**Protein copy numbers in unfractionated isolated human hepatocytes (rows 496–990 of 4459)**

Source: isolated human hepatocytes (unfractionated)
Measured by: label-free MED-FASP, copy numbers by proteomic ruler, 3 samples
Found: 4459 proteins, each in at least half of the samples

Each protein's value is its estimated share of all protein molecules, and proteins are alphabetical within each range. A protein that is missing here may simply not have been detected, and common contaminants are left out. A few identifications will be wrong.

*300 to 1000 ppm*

| Gene name | Name |
| --- | --- |
| ACOX1 | Peroxisomal acyl-coenzyme A oxidase 1 |
| ACSM5 | Acyl-coenzyme A synthetase ACSM5, mitochondrial |
| ADI1 | Acireductone dioxygenase |
| AKR7A2 | Aflatoxin B1 aldehyde reductase member 2 |
| AMDHD1 | Probable imidazolonepropionase |
| ARF6 | ADP-ribosylation factor 6 |
| ASGR1 | Asialoglycoprotein receptor 1 |
| ATP5MK | ATP synthase F(0) complex subunit k, mitochondrial |
| C8orf82 | UPF0598 protein C8orf82 |
| CARHSP1 | Calcium-regulated heat-stable protein 1 |
| CBR4 | 3-oxoacyl-[acyl-carrier-protein] reductase |
| CCT2 | T-complex protein 1 subunit beta |
| CISD2 | CDGSH iron-sulfur domain-containing protein 2 |
| COA3 | Cytochrome c oxidase assembly factor 3 homolog, mitochondrial |
| COX6B1 | Cytochrome c oxidase subunit 6B1 |
| CPT2 | Carnitine O-palmitoyltransferase 2, mitochondrial |
| CRAT | Carnitine O-acetyltransferase |
| CTSZ | Cathepsin Z |
| CYP2D6 | Cytochrome P450 2D6 |
| CYP3A5 | Cytochrome P450 3A5 |
| DBT | Lipoamide acyltransferase component of branched-chain alpha-keto acid dehydrogenase complex, mitochondrial |
| DDOST | Dolichyl-diphosphooligosaccharide--protein glycosyltransferase 48 kDa subunit |
| DHRS1 | Dehydrogenase/reductase SDR family member 1 |
| DLD | Dihydrolipoyl dehydrogenase, mitochondrial |
| ECHDC1 | Ethylmalonyl-CoA decarboxylase |
| EEF1D | Elongation factor 1-delta |
| ERLIN2 | Erlin-2 |
| ERP44 | Endoplasmic reticulum resident protein 44 |
| FKBP3 | Peptidyl-prolyl cis-trans isomerase FKBP3 |
| GCSH | Glycine cleavage system H protein, mitochondrial |
| GDA | Guanine deaminase |
| GNPNAT1 | Glucosamine 6-phosphate N-acetyltransferase |
| GSTT1 | Glutathione S-transferase theta-1 |
| H3BN98 | 40S ribosomal protein S15a |
| H6PD | GDH/6PGL endoplasmic bifunctional protein |
| HNMT | Histamine N-methyltransferase |
| HNRNPA1/HNRNPA1L2 | Heterogeneous nuclear ribonucleoprotein A1 |
| HOGA1 | 4-hydroxy-2-oxoglutarate aldolase, mitochondrial |
| HSD17B12 | Very-long-chain 3-oxoacyl-CoA reductase |
| HSPA1B/HSPA1A | Heat shock 70 kDa protein 1B |
| ISOC1 | Isochorismatase domain-containing protein 1 |
| LASP1 | LIM and SH3 domain protein 1 |
| LMAN1 | Protein ERGIC-53 |
| MCFD2 | Multiple coagulation factor deficiency protein 2 |
| MMAB | Corrinoid adenosyltransferase MMAB |
| MYDGF | Myeloid-derived growth factor |
| NAMPT | Nicotinamide phosphoribosyltransferase |
| NDRG2 | Protein NDRG2 |
| NDUFA13 | NADH dehydrogenase [ubiquinone] 1 alpha subcomplex subunit 13 |
| NDUFA2 | NADH dehydrogenase [ubiquinone] 1 alpha subcomplex subunit 2 |
| NDUFB1 | NADH dehydrogenase [ubiquinone] 1 beta subcomplex subunit 1 |
| NIPSNAP3A | Protein NipSnap homolog 3A |
| NQO2 | Ribosyldihydronicotinamide dehydrogenase [quinone] |
| NUDT5 | ADP-sugar pyrophosphatase |
| ORM1 | Alpha-1-acid glycoprotein 1 |
| PCBP1 | Poly(rC)-binding protein 1 |
| PCCA | Propionyl-CoA carboxylase alpha chain, mitochondrial |
| PCCB | Propionyl-CoA carboxylase beta chain, mitochondrial |
| PCYOX1 | Prenylcysteine oxidase 1 |
| PGLS | 6-phosphogluconolactonase |
| PNP | Purine nucleoside phosphorylase |
| PRXL2A | Peroxiredoxin-like 2A |
| PSMA5 | Proteasome subunit alpha type-5 |
| PSMA6 | Proteasome subunit alpha type-6 |
| PSMB1 | Proteasome subunit beta type-1 |
| PSMB3 | Proteasome subunit beta type-3 |
| PSMB4 | Proteasome subunit beta type-4 |
| PXMP2 | Peroxisomal membrane protein 2 |
| RAB11B | Ras-related protein Rab-11B |
| RAB6A | Ras-related protein Rab-6A |
| RAB7A | Ras-related protein Rab-7a |
| RAN | GTP-binding nuclear protein Ran |
| RER1 | Protein RER1 |
| RHOA | Transforming protein RhoA |
| RPL18A | Large ribosomal subunit protein eL20 |
| RPL24 | Large ribosomal subunit protein eL24 |
| RPL38 | Large ribosomal subunit protein eL38 |
| RPL9 | Large ribosomal subunit protein uL6 |
| RPS27L | Ribosomal protein eS27-like |
| SAR1A | Small COPII coat GTPase SAR1A |
| SAR1B | Small COPII coat GTPase SAR1B |
| SEC61A1 | Protein transport protein Sec61 subunit alpha isoform 1 |
| SERPINA1 | Serpin family A member 1 |
| SLC25A11 | Mitochondrial 2-oxoglutarate/malate carrier protein |
| SLC25A15 | Mitochondrial ornithine transporter 1 |
| SND1 | Staphylococcal nuclease domain-containing protein 1 |
| SPTAN1 | Spectrin alpha chain, non-erythrocytic 1 |
| ST13/ST13P5/ST13P4 | Hsc70-interacting protein |
| TECR | Very-long-chain enoyl-CoA reductase |
| TIMM13 | Mitochondrial import inner membrane translocase subunit Tim13 |
| TKT | Transketolase |
| TMED10 | Transmembrane emp24 domain-containing protein 10 |
| UBE2N | Ubiquitin-conjugating enzyme E2 N |
| UFM1 | Ubiquitin-fold modifier 1 |
| UQCR10 | Cytochrome b-c1 complex subunit 9 |
| VAPA | Vesicle-associated membrane protein-associated protein A |
| VCP | Transitional endoplasmic reticulum ATPase |
| VDAC2 | Non-selective voltage-gated ion channel VDAC2 |
| YWHAB | 14-3-3 protein beta/alpha |

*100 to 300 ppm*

| Gene name | Protein |
| --- | --- |
| AADAT | Kynurenine/alpha-aminoadipate aminotransferase, mitochondrial |
| AARS1 | Alanine--tRNA ligase, cytoplasmic |
| AASS | Alpha-aminoadipic semialdehyde synthase, mitochondrial |
| ABCD3 | ATP-binding cassette sub-family D member 3 |
| ABHD10 | Palmitoyl-protein thioesterase ABHD10, mitochondrial |
| ACAD11 | Acyl-CoA dehydrogenase family member 11 |
| ACSL5 | Long-chain-fatty-acid--CoA ligase 5 |
| ACSM2A | Acyl-coenzyme A synthetase ACSM2A, mitochondrial |
| ACSM3 | Acyl-coenzyme A synthetase ACSM3, mitochondrial |
| ACSS3 | Acyl-CoA synthetase short-chain family member 3, mitochondrial |
| ACTN1 | Alpha-actinin-1 |
| ACTR2 | Actin-related protein 2 |
| ADHFE1 | Hydroxyacid-oxoacid transhydrogenase, mitochondrial |
| ADIRF | Adipogenesis regulatory factor |
| ADK | Adenosine kinase |
| AGXT2 | Alanine--glyoxylate aminotransferase 2, mitochondrial |
| AK1 | Adenylate kinase isoenzyme 1 |
| AKR1B10 | Aldo-keto reductase family 1 member B10 |
| AKR1C2 | Aldo-keto reductase family 1 member C2 |
| ALDOA | Fructose-bisphosphate aldolase A |
| ALDOC | Fructose-bisphosphate aldolase C |
| AMT | Aminomethyltransferase, mitochondrial |
| ANO10 | Anoctamin-10 |
| ANP32A | Acidic leucine-rich nuclear phosphoprotein 32 family member A |
| ANXA2 | Annexin A2 |
| ANXA7 | Annexin A7 |
| APEH | Acylamino-acid-releasing enzyme |
| APEX1 | DNA repair nuclease/redox regulator APEX1 |
| APOC2 | Apolipoprotein C-II |
| APOL2 | Apolipoprotein L2 |
| AQP11 | Aquaporin-11 |
| ARPC2 | Actin-related protein 2/3 complex subunit 2 |
| ARPC3 | Actin-related protein 2/3 complex subunit 3 |
| ARPC4 | Actin-related protein 2/3 complex subunit 4 |
| ARPC5 | Actin-related protein 2/3 complex subunit 5 |
| ASAH1 | Acid ceramidase |
| ATIC | Bifunctional purine biosynthesis protein ATIC |
| ATOX1 | Copper transport protein ATOX1 |
| ATP1A1 | Sodium/potassium-transporting ATPase subunit alpha-1 |
| ATP1B1 | Sodium/potassium-transporting ATPase subunit beta-1 |
| ATP2A2 | Sarcoplasmic/endoplasmic reticulum calcium ATPase 2 |
| ATP5F1D | ATP synthase F(1) complex subunit delta, mitochondrial |
| B2M | Beta-2-microglobulin |
| B4DLN1 | Mitochondrial dicarboxylate carrier |
| BBOX1 | Gamma-butyrobetaine dioxygenase |
| BCKDHA | 2-oxoisovalerate dehydrogenase subunit alpha, mitochondrial |
| BCKDHB | 2-oxoisovalerate dehydrogenase subunit beta, mitochondrial |
| BDH2 | Dehydrogenase/reductase SDR family member 6 |
| BID | BH3-interacting domain death agonist |
| BTF3 | Transcription factor BTF3 |
| C1QBP | Complement component 1 Q subcomponent-binding protein, mitochondrial |
| C3 | Complement C3 |
| C4B | Complement C4-B |
| CALD1 | Caldesmon |
| CAP1 | Adenylyl cyclase-associated protein 1 |
| CAPN1 | Calpain-1 catalytic subunit |
| CAPNS1 | Calpain small subunit 1 |
| CAPZB | F-actin-capping protein subunit beta |
| CBR3 | Carbonyl reductase [NADPH] 3 |
| CCT3 | T-complex protein 1 subunit gamma |
| CCT4 | T-complex protein 1 subunit delta |
| CCT5 | T-complex protein 1 subunit epsilon |
| CCT6A | T-complex protein 1 subunit zeta |
| CCT7 | T-complex protein 1 subunit eta |
| CCT8 | T-complex protein 1 subunit theta |
| CDC42 | Cell division control protein 42 homolog |
| CDIPT | CDP-diacylglycerol--inositol 3-phosphatidyltransferase |
| CERS2 | Ceramide synthase 2 |
| CHCHD3 | MICOS complex subunit MIC19 |
| CHDH | Choline dehydrogenase, mitochondrial |
| CISD3 | CDGSH iron-sulfur domain-containing protein 3, mitochondrial |
| CKAP4 | Cytoskeleton-associated protein 4 |
| CLTA | Clathrin light chain A |
| CLTB | Clathrin light chain B |
| CLTC | Clathrin heavy chain 1 |
| CNBP | CCHC-type zinc finger nucleic acid binding protein |
| CNPY2 | Canopy FGF signaling regulator 2 |
| COASY | Bifunctional coenzyme A synthase |
| COPA | Coatomer subunit alpha |
| COPE | Coatomer subunit epsilon |
| COPG1 | Coatomer subunit gamma-1 |
| COQ9 | Ubiquinone biosynthesis protein COQ9, mitochondrial |
| CPNE3 | Copine-3 |
| CPPED1 | Serine/threonine-protein phosphatase CPPED1 |
| CPT1A | Carnitine O-palmitoyltransferase 1, liver isoform |
| CS | Citrate synthase, mitochondrial |
| CTNNA1 | Catenin alpha-1 |
| CTNNB1 | Catenin beta-1 |
| CTNND1 | Catenin delta-1 |
| CUTA | Protein CutA |
| CYB5B | Cytochrome b5 type B |
| CYB5R1 | NADH-cytochrome b5 reductase 1 |
| CYC1 | Cytochrome c1, heme protein, mitochondrial |
| DAO | D-amino-acid oxidase |
| DARS1 | Aspartate--tRNA ligase, cytoplasmic |
| DDX39B/DDX39A | Spliceosome RNA helicase DDX39B |
| DECR2 | Peroxisomal 2,4-dienoyl-CoA reductase [(3E)-enoyl-CoA-producing] |
| DHCR24 | Delta(24)-sterol reductase |
| DHCR7 | 7-dehydrocholesterol reductase |
| DHRS7 | Dehydrogenase/reductase SDR family member 7 |
| DHTKD1 | 2-oxoadipate dehydrogenase complex component E1 |
| DIABLO | Diablo IAP-binding mitochondrial protein |
| DLST | Dihydrolipoyllysine-residue succinyltransferase component of 2-oxoglutarate dehydrogenase complex, mitochondrial |
| DNPEP | Aspartyl aminopeptidase |
| DUSP23 | Dual specificity protein phosphatase 23 |
| DYNLL2 | Dynein light chain 2, cytoplasmic |
| EBP | 3-beta-hydroxysteroid-Delta(8),Delta(7)-isomerase |
| EDF1 | Endothelial differentiation-related factor 1 |
| EIF1AX/EIF1AY | Eukaryotic translation initiation factor 1A, X-chromosomal |
| EIF4H | Eukaryotic translation initiation factor 4H |
| ELOB | Elongin-B |
| ELOC | Elongin-C |
| ERG28 | Ergosterol biosynthetic protein 28 homolog |
| ERGIC1 | Endoplasmic reticulum-Golgi intermediate compartment protein 1 |
| ERH | Enhancer of rudimentary homolog |
| ERLIN1 | Erlin-1 |
| ETHE1 | Persulfide dioxygenase ETHE1, mitochondrial |
| FAHD1 | Oxaloacetate tautomerase FAHD1, mitochondrial |
| FAHD2A/FAHD2B | Oxaloacetate tautomerase FAHD2A, mitochondrial |
| FDPS | Farnesyl pyrophosphate synthase |
| FDX1 | Adrenodoxin, mitochondrial |
| FDXR | NADPH:adrenodoxin oxidoreductase, mitochondrial |
| FECH | Ferrochelatase, mitochondrial |
| FGA | Fibrinogen alpha chain |
| FGB | Fibrinogen beta chain |
| FGG | Fibrinogen gamma chain |
| FIS1 | Mitochondrial fission 1 protein |
| FKBP1A | Peptidyl-prolyl cis-trans isomerase FKBP1A |
| FLNB | Filamin-B |
| FUOM | Fucose mutarotase |
| FXN | Frataxin, mitochondrial |
| GALM | Galactose mutarotase |
| GALT | Galactose-1-phosphate uridylyltransferase |
| GAMT | Guanidinoacetate N-methyltransferase |
| GC | Vitamin D-binding protein |
| GCHFR | GTP cyclohydrolase 1 feedback regulatory protein |
| GCLC | Glutamate--cysteine ligase catalytic subunit |
| GFUS | GDP-L-fucose synthase |
| GGH | Gamma-glutamyl hydrolase |
| GLOD4 | Glyoxalase domain-containing protein 4 |
| GLRX5 | Glutaredoxin-related protein 5, mitochondrial |
| GLYATL1 | Glycine N-acyltransferase-like protein 1 |
| GLYCTK | Glycerate kinase |
| GNAI2 | Guanine nucleotide-binding protein G(i) subunit alpha-2 |
| GNB2 | Guanine nucleotide-binding protein G(I)/G(S)/G(T) subunit beta-2 |
| GNG5 | Guanine nucleotide-binding protein G(I)/G(S)/G(O) subunit gamma-5 |
| GPX4 | Phospholipid hydroperoxide glutathione peroxidase GPX4 |
| GRPEL1 | GrpE protein homolog 1, mitochondrial |
| GSR | Glutathione reductase, mitochondrial |
| GSS | Glutathione synthetase |
| GSTM3 | Glutathione S-transferase Mu 3 |
| GUSB | Beta-glucuronidase |
| GYS2 | Glycogen [starch] synthase, liver |
| H2AZ1/H2AZ2 | Histone H2A.Z |
| HACD3 | Very-long-chain (3R)-3-hydroxyacyl-CoA dehydratase 3 |
| HAL | Histidine ammonia-lyase |
| HAO2 | 2-Hydroxyacid oxidase 2 |
| HBB | Hemoglobin subunit beta |
| HDLBP | Vigilin |
| HEBP1 | Heme-binding protein 1 |
| HEBP2 | Heme-binding protein 2 |
| HNRNPA0 | Heterogeneous nuclear ribonucleoprotein A0 |
| HNRNPD | Heterogeneous nuclear ribonucleoprotein D0 |
| HNRNPF | Heterogeneous nuclear ribonucleoprotein F |
| HNRNPH1 | Heterogeneous nuclear ribonucleoprotein H |
| HNRNPM | Heterogeneous nuclear ribonucleoprotein M |
| HNRNPU | Heterogeneous nuclear ribonucleoprotein U |
| HPGD | 15-hydroxyprostaglandin dehydrogenase [NAD(+)] |
| HPRT1 | Hypoxanthine-guanine phosphoribosyltransferase |
| HSD17B2 | 17-beta-hydroxysteroid dehydrogenase type 2 |
| HYOU1 | Hypoxia up-regulated protein 1 |
| IDI1 | Isopentenyl-diphosphate Delta-isomerase 1 |
| ILF2 | Interleukin enhancer-binding factor 2 |
| ILVBL | 2-hydroxyacyl-CoA lyase 2 |
| IMMT | MICOS complex subunit MIC60 |
| KYNU | Kynureninase |
| LACTB | Serine beta-lactamase-like protein LACTB, mitochondrial |
| LACTB2 | Endoribonuclease LACTB2 |
| LDHD | Probable D-lactate dehydrogenase, mitochondrial |
| LHPP | Phospholysine phosphohistidine inorganic pyrophosphate phosphatase |
| LMAN2 | Vesicular integral-membrane protein VIP36 |
| LMNB1 | Lamin-B1 |
| LONP1 | Lon protease homolog, mitochondrial |
| LRPPRC | Leucine-rich PPR motif-containing protein, mitochondrial |
| LRRC59 | Leucine-rich repeat-containing protein 59 |
| LSS | Lanosterol synthase |
| LTA4H | Leukotriene A-4 hydrolase |
| LYPLA1 | Acyl-protein thioesterase 1 |
| LYPLAL1 | Lysophospholipase-like protein 1 |
| MANF | Mesencephalic astrocyte-derived neurotrophic factor |
| MAT2B | Methionine adenosyltransferase 2 subunit beta |
| MBL2 | Mannose-binding protein C |
| MCCC1 | Methylcrotonoyl-CoA carboxylase subunit alpha, mitochondrial |
| MCEE | Methylmalonyl-CoA epimerase, mitochondrial |
| MESD | LRP chaperone MESD |
| MGLL | Monoglyceride lipase |
| MICOS10 | MICOS complex subunit MIC10 |
| MLYCD | Malonyl-CoA decarboxylase, mitochondrial |
| MOGS | Mannosyl-oligosaccharide glucosidase |
| MPDU1 | Mannose-P-dolichol utilization defect 1 protein |
| MSN | Moesin |
| MSRA | Mitochondrial peptide methionine sulfoxide reductase |
| MT-ATP6 | ATP synthase F(0) complex subunit a |
| MT-ATP8 | ATP synthase F(0) complex subunit 8 |
| MTAP | S-methyl-5'-thioadenosine phosphorylase |
| MTDH | Protein LYRIC |
| MTHFS | 5-formyltetrahydrofolate cyclo-ligase |
| MYO1B | Unconventional myosin-Ib |
| NACA | Nascent polypeptide-associated complex subunit alpha |
| NAPA | Alpha-soluble NSF attachment protein |
| NAT8 | N-acetyltransferase 8 |
| NCL | Nucleolin |
| NDUFA12 | NADH dehydrogenase [ubiquinone] 1 alpha subcomplex subunit 12 |
| NDUFA3 | NADH dehydrogenase [ubiquinone] 1 alpha subcomplex subunit 3 |
| NDUFA5 | NADH dehydrogenase [ubiquinone] 1 alpha subcomplex subunit 5 |
| NDUFA6 | NADH dehydrogenase [ubiquinone] 1 alpha subcomplex subunit 6 |
| NDUFB10 | NADH dehydrogenase [ubiquinone] 1 beta subcomplex subunit 10 |
| NDUFB3 | NADH dehydrogenase [ubiquinone] 1 beta subcomplex subunit 3 |
| NDUFB8 | NADH dehydrogenase [ubiquinone] 1 beta subcomplex subunit 8, mitochondrial |
| NDUFB9 | NADH dehydrogenase [ubiquinone] 1 beta subcomplex subunit 9 |
| NDUFC2/NDUFC2-KCTD14 | NADH dehydrogenase [ubiquinone] 1 subunit C2 |
| NDUFS1 | NADH-ubiquinone oxidoreductase 75 kDa subunit, mitochondrial |
| NDUFS3 | NADH dehydrogenase [ubiquinone] iron-sulfur protein 3, mitochondrial |
| NDUFS7 | NADH dehydrogenase [ubiquinone] iron-sulfur protein 7, mitochondrial |
| NDUFS8 | NADH dehydrogenase [ubiquinone] iron-sulfur protein 8, mitochondrial |
| NDUFV1 | NADH dehydrogenase [ubiquinone] flavoprotein 1, mitochondrial |
| NHERF1 | Na(+)/H(+) exchange regulatory cofactor NHE-RF1 |
| NIT1 | Deaminated glutathione amidase |
| NPC2 | NPC intracellular cholesterol transporter 2 |
| NSFL1C | NSFL1 cofactor p47 |
| NUCB1 | Nucleobindin-1 |
| NUCKS1 | Nuclear ubiquitous casein and cyclin-dependent kinase substrate 1 |
| OCIAD1 | OCIA domain-containing protein 1 |
| OCIAD2 | OCIA domain-containing protein 2 |
| OGDHL | 2-oxoglutarate dehydrogenase-like, mitochondrial |
| OPLAH | 5-oxoprolinase |
| PA2G4 | Proliferation-associated protein 2G4 |
| PABPC1/PABPC3 | Polyadenylate-binding protein 1 |
| PAICS | Bifunctional phosphoribosylaminoimidazole carboxylase/phosphoribosylaminoimidazole succinocarboxamide synthetase |
| PAPSS2 | Bifunctional 3'-phosphoadenosine 5'-phosphosulfate synthase 2 |
| PCYT2 | Ethanolamine-phosphate cytidylyltransferase |
| PDHA1 | Pyruvate dehydrogenase E1 component subunit alpha, somatic form, mitochondrial |
| PDIA5 | Protein disulfide-isomerase A5 |
| PDLIM1 | PDZ and LIM domain protein 1 |
| PDLIM5 | PDZ and LIM domain protein 5 |
| PDXK | Pyridoxal kinase |
| PFKL | ATP-dependent 6-phosphofructokinase, liver type |
| PGAM5 | Serine/threonine-protein phosphatase PGAM5, mitochondrial |
| PHPT1 | 14 kDa phosphohistidine phosphatase |
| PHYH | Phytanoyl-CoA dioxygenase, peroxisomal |
| PHYHD1 | Phytanoyl-CoA dioxygenase domain-containing protein 1 |
| PLEC | Plectin |
| PLS3 | Plastin-3 |
| PMVK | Phosphomevalonate kinase |
| PPA1 | Inorganic pyrophosphatase |
| PPA2 | Inorganic pyrophosphatase 2, mitochondrial |
| PPID | Peptidyl-prolyl cis-trans isomerase D |
| PPP2R1A | Serine/threonine-protein phosphatase 2A 65 kDa regulatory subunit A alpha isoform |
| PRKAG1 | 5'-AMP-activated protein kinase subunit gamma-1 |
| PRKAR2A | cAMP-dependent protein kinase type II-alpha regulatory subunit |
| PRODH2 | Hydroxyproline dehydrogenase |
| PRPS1 | Ribose-phosphate pyrophosphokinase 1 |
| PSAP | Prosaposin |
| PSMA4 | Proteasome subunit alpha type-4 |
| PSMB2 | Proteasome subunit beta type-2 |
| PSMB5 | Proteasome subunit beta type-5 |
| PSMB6 | Proteasome subunit beta type-6 |
| PSMB7 | Proteasome subunit beta type-7 |
| PSMC3 | 26S proteasome regulatory subunit 6A |
| PSMC5 | 26S proteasome regulatory subunit 8 |
| PSMC6 | 26S proteasome regulatory subunit 10B |
| PSMD11 | 26S proteasome non-ATPase regulatory subunit 11 |
| PSMD13 | 26S proteasome non-ATPase regulatory subunit 13 |
| PSMD3 | 26S proteasome non-ATPase regulatory subunit 3 |
| PTBP1 | Polypyrimidine tract-binding protein 1 |
| PTGES3 | Prostaglandin E synthase 3 |
| PTMA | Prothymosin alpha |
| RAB10 | Ras-related protein Rab-10 |
| RAB18 | Ras-related protein Rab-18 |
| RAB1B | Ras-related protein Rab-1B |
| RAB2A | Ras-related protein Rab-2A |
| RAB5C | Ras-related protein Rab-5C |
| RAC1 | Ras-related C3 botulinum toxin substrate 1 |
| RANBP1 | Ran-specific GTPase-activating protein |
| RAP1B/RAP1BL | Ras-related protein Rap-1b |
| RARS1 | Arginine--tRNA ligase, cytoplasmic |
| RBMX | RNA-binding motif protein, X chromosome |
| RBP4 | Retinol-binding protein 4 |
| RBP5 | Retinol-binding protein 5 |
| RCN1 | Reticulocalbin-1 |
| RDH11 | Retinol dehydrogenase 11 |
| RNH1 | Ribonuclease inhibitor |
| ROMO1 | Reactive oxygen species modulator 1 |
| RPL22 | Large ribosomal subunit protein eL22 |
| RPL30 | Large ribosomal subunit protein eL30 |
| RPL36AL | Ribosomal protein eL42-like |
| RPL37A | Large ribosomal subunit protein eL43 |
| RPL39P5/RPL39 | Putative ribosomal protein eL39-like 5 |
| RPS10 | Small ribosomal subunit protein eS10 |
| RPS15A | Small ribosomal subunit protein uS8 |
| SARS1 | Serine--tRNA ligase, cytoplasmic |
| SAT2 | Thialysine N-epsilon-acetyltransferase |
| SCARB2 | Lysosome membrane protein 2 |
| SCLY | Selenocysteine lyase |
| SDHC | Succinate dehydrogenase cytochrome b560 subunit, mitochondrial |
| SEC11A | Signal peptidase complex catalytic subunit SEC11A |
| SEC22B | Vesicle-trafficking protein SEC22b |
| SEC23A | Protein transport protein Sec23A |
| SEC61G | Protein transport protein Sec61 subunit gamma |
| SERBP1 | SERPINE1 mRNA-binding protein 1 |
| SERPINC1 | Antithrombin-III |
| SET/SETSIP | Protein SET |
| SFXN5 | Sideroflexin-5 |
| SHPK | Sedoheptulokinase |
| SIGMAR1 | Sigma non-opioid intracellular receptor 1 |
| SLC25A18 | Mitochondrial glutamate carrier 2 |
| SLC25A4 | ADP/ATP translocase 1 |
| SLC37A4 | Glucose-6-phosphate exchanger SLC37A4 |
| SLIRP | SRA stem-loop-interacting RNA-binding protein, mitochondrial |
| SNRPD2 | Small nuclear ribonucleoprotein Sm D2 |
| SNRPD3 | Small nuclear ribonucleoprotein Sm D3 |
| SNRPE | Small nuclear ribonucleoprotein E |
| SNRPF | Small nuclear ribonucleoprotein F |
| SNRPG/SNRPGP15 | Small nuclear ribonucleoprotein G |
| SPCS2 | Signal peptidase complex subunit 2 |
| SPCS3 | Signal peptidase complex subunit 3 |
| SPTBN1 | Spectrin beta chain, non-erythrocytic 1 |
| SQOR | Sulfide:quinone oxidoreductase, mitochondrial |
| SRP14 | Signal recognition particle 14 kDa protein |
| SRP9 | Signal recognition particle 9 kDa protein |
| SRPRA | Signal recognition particle receptor subunit alpha |
| SRPRB | Signal recognition particle receptor subunit beta |
| SRSF1 | Serine/arginine-rich splicing factor 1 |
| SRSF2 | Serine/arginine-rich splicing factor 2 |
| SRSF3 | Serine/arginine-rich splicing factor 3 |
| SRSF7 | Serine/arginine-rich splicing factor 7 |
| SSBP1 | Single-stranded DNA-binding protein, mitochondrial |
| SSR1 | Translocon-associated protein subunit alpha |
| SSR3 | Translocon-associated protein subunit gamma |
| SSR4 | Translocon-associated protein subunit delta |
| STARD10 | START domain-containing protein 10 |
| STBD1 | Starch-binding domain-containing protein 1 |
| STIP1 | Stress-induced-phosphoprotein 1 |
| STOML2 | Stomatin-like protein 2, mitochondrial |
| STT3A | Dolichyl-diphosphooligosaccharide--protein glycosyltransferase subunit STT3A |
| SUB1 | Activated RNA polymerase II transcriptional coactivator p15 |
| SUOX | Sulfite oxidase, mitochondrial |
| SURF4 | Surfeit locus protein 4 |
| SYNCRIP | Heterogeneous nuclear ribonucleoprotein Q |
| TARS1 | Threonine--tRNA ligase 1, cytoplasmic |
| TCP1 | T-complex protein 1 subunit alpha |
| TFAM | Transcription factor A, mitochondrial |
| TFG | Protein TFG |
| THEM6 | Protein THEM6 |
| TIMM8A | Mitochondrial import inner membrane translocase subunit Tim8 A |
| TMED5 | Transmembrane emp24 domain-containing protein 5 |
| TMED7/TICAM2 | Transmembrane emp24 domain-containing protein 7 |
| TMED9 | Transmembrane emp24 domain-containing protein 9 |
| TMEM126A | Transmembrane protein 126A |
| TMEM258 | Dolichyl-diphosphooligosaccharide--protein glycosyltransferase subunit TMEM258 |
| TMEM97 | Sigma intracellular receptor 2 |
| TMPRSS6 | Transmembrane protease serine 6 |
| TOMM6 | Mitochondrial import receptor subunit TOM6 homolog |
| TOMM7 | Mitochondrial import receptor subunit TOM7 homolog |
| TOMM70 | Mitochondrial import receptor subunit TOM70 |
| TPM1 | Tropomyosin alpha-1 chain |
| TPMT | Thiopurine S-methyltransferase |
| TPT1 | Translationally-controlled tumor protein |
| TRAP1 | Heat shock protein 75 kDa, mitochondrial |
| TSPO | Translocator protein |
| TSTD1 | Thiosulfate:glutathione sulfurtransferase |
| TTC38 | Tetratricopeptide repeat protein 38 |
| TTPA | Alpha-tocopherol transfer protein |
| TUBB | Tubulin beta chain |
| TXN2 | Thioredoxin, mitochondrial |
| TXNRD2 | Thioredoxin reductase 2, mitochondrial |
| TYMP | Thymidine phosphorylase |
| UBA1 | Ubiquitin-like modifier-activating enzyme 1 |
| UBE2D3/UBE2D2 | Ubiquitin-conjugating enzyme E2 D3 |
| UBE2L3 | Ubiquitin-conjugating enzyme E2 L3 |
| UBE2V2 | Ubiquitin-conjugating enzyme E2 variant 2 |
| UGT1A1 | UDP-glucuronosyltransferase 1A1 |
| UGT1A4 | UDP-glucuronosyltransferase 1A4 |
| UGT1A9/UGT1A8/UGT1A10 | UDP-glucuronosyltransferase 1A9 |
| UGT2B15 | UDP-glucuronosyltransferase 2B15 |
| UQCR11 | Cytochrome b-c1 complex subunit 10 |
| UQCRH/UQCRHL | Cytochrome b-c1 complex subunit 6, mitochondrial |
| VAPB | Vesicle-associated membrane protein-associated protein B/C |
| VDAC3 | Non-selective voltage-gated ion channel VDAC3 |
| VIM | Vimentin |
| WDR1 | WD repeat-containing protein 1 |
| XDH | Xanthine dehydrogenase/oxidase |
| XRCC5 | X-ray repair cross-complementing protein 5 |
| XRCC6 | X-ray repair cross-complementing protein 6 |
| YBX1 | Y-box-binding protein 1 |
| YWHAQ | 14-3-3 protein theta |